**Rattus norvegicus Esyt1 Extended synaptotagmin-1**

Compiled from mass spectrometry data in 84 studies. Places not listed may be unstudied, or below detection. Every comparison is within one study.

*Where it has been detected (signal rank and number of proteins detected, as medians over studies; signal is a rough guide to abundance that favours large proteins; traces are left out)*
  cardiomyocyte-neuron co-culture  #110 of 2500 (1 study)
  NR8383 macrophages  #91 of 1300 (1 study)
  biotube graft  #100 of 1600 (1 study)
  cultured neuronal cells  #280 of 6300 (1 study)
  PC12 cells  #280 of 3600 (1 study)
  blood  #200 of 1400 (1 study)
  NR8383 cells  #330 of 3700 (2 studies, 87 to 580)
  neurointermediate lobe of pituitary  #540 of 7400 (2 studies, 490 to 590)
  lung  #690 of 5100 (3 studies, 570 to 850)
  colon  #430 of 1800 (1 study)
  cardiac fibroblasts  #560 of 2800 (1 study)
  glomerulus  #930 of 6200 (1 study)
  cochlea  #560 of 2000 (1 study)
  prostate  #780 of 3900 (1 study)
  C6 cells  #420 of 1100 (2 studies, 310 to 530)
  astrocytes  #620 of 2200 (2 studies, 550 to 680)
  right atrium  #1000 of 5700 (1 study)
  left atrium  #1000 of 5600 (1 study)
  right ventricle  #1000 of 5300 (1 study)
  spleen  #750 of 2600 (1 study)
  trigeminal ganglion  #1000 of 4800 (1 study)
  cardiomyocytes  #890 of 3500 (4 studies, 660 to 1700)
  left ventricle  #1100 of 5400 (1 study)
  INS-1E cells  #1300 of 6300 (2 studies, 1100 to 1400)
  spinal cord  #1200 of 5500 (4 studies, 200 to 1500)
  Sertoli cells  #1100 of 4400 (1 study)
  primitive heart tube  #1400 of 7100 (1 study)
  thymus  #1100 of 3800 (1 study)
  bone marrow mesenchymal stromal cells  #1500 of 7300 (1 study)
  R28 cells  #1300 of 4200 (1 study)
  INS-1 cells  #1400 of 5000 (1 study)
  INS-1 832/13 cells  #1200 of 3200 (1 study)
  skeletal muscle  #1300 of 3400 (1 study)
  RCS cells  #1300 of 3400 (1 study)
  heart ventricle  #1100 of 2100 (1 study)
  kidney tubules  #1900 of 5900 (1 study)
  heart  #1700 of 4300 (8 studies, middle half 1200 to 2000)
  spermatocytes  #1700 of 4300 (1 study)
  kidney  #1800 of 5100 (5 studies, 1800 to 3200)
  liver  #1500 of 3300 (12 studies, middle half 1200 to 1600)
  submandibular gland  #1800 of 4700 (1 study)
  ovary  #1300 of 2400 (1 study)
  testis  #1500 of 3000 (4 studies, 1400 to 2000)
  heart primordium  #2400 of 7200 (1 study)
  medial prefrontal cortex  #1900 of 4500 (1 study)
  heart left ventricle  #1800 of 3600 (2 studies, 1400 to 2200)
  brain  #1800 of 3700 (4 studies, 1700 to 3100)
  atrial cardiomyocytes  #2000 of 4400 (1 study)
  spermatids  #2100 of 4200 (1 study)
  hippocampus  #2400 of 5600 (5 studies, 1500 to 4400)
  cerebellar white matter  #2300 of 4900 (1 study)
  nucleus accumbens  #2600 of 5900 (2 studies, 2100 to 3100)
  frontal cortex  #2600 of 5800 (2 studies, 2100 to 3100)
  lateral septum  #2200 of 3800 (1 study)
  cerebellum molecular layer  #2800 of 5100 (1 study)

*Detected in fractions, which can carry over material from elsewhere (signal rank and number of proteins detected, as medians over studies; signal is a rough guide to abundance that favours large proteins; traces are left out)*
  L6 myoblasts, membranes  #180 of 6200 (1 study)
  cardiomyocytes, membranes and myofilaments  #120 of 1500 (1 study)
  PC12 cells, culture medium  #170 of 1200 (1 study)
  cultured neuronal cells, culture medium  #400 of 2900 (1 study)
  INS-1E cells, membranes  #740 of 9300 (1 study)
  right ventricle, mitochondria  #450 of 2500 (1 study)
  INS-1E cells, nucleus  #1200 of 9300 (1 study)
  liver, microsomes  #980 of 5400 (1 study)
  brain, synaptic vesicles  #850 of 3200 (1 study)

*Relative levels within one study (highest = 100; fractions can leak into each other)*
  lung 100, spleen 80, testis 35, heart 24, down to kidney 16
  lung 100, skeletal muscle 54, testis 43, kidney 31
  fractions of INS-1E cells: membranes 100, nucleus 83, whole 65, cytoplasm 3

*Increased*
  MCAO with 7 days reperfusion vs sham [right cerebral cortex of adult rats]: 2x (n=4)
  MCAO with 14 days reperfusion vs sham [right cerebral cortex of adult rats]: 1.6x (n=4)
  Tbx18 transduction vs GFP transduction [neonatal rat ventricular myocytes in culture]: 1.7x (n=5)
  ATG5 knockout vs wild type [rat PC12 cells (total cell lysate)]: quantified only in ATG5 KO (n=3)

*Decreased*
  VAMP7 knockout vs wild type [secreted proteins in the culture medium of rat PC12 cells]: 6.7x (n=3)

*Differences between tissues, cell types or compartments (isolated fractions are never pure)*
  defect callus with scaffold vs contralateral bone, diabetic rats, 21 days [femoral bone tissue of rats]: 1.3x lower (n=4)
  cytoplasm vs total lysate [Rattus norvegicus INS-1E cells]: 24x lower (n=3)
  kidney vs lung [Rattus norvegicus]: 5.5x lower (n=8, technical repeats)
  tubules vs glomeruli, after ex vivo perifusion [Rattus norvegicus]: 3.1x lower (n=3)
  lung vs kidney [Rattus norvegicus]: 3x higher (n=4)
  leg muscle vs kidney [Rattus norvegicus]: 1.8x higher (n=4)
  testis vs liver, both fresh frozen [Rattus norvegicus]: 1.6x higher (n=4)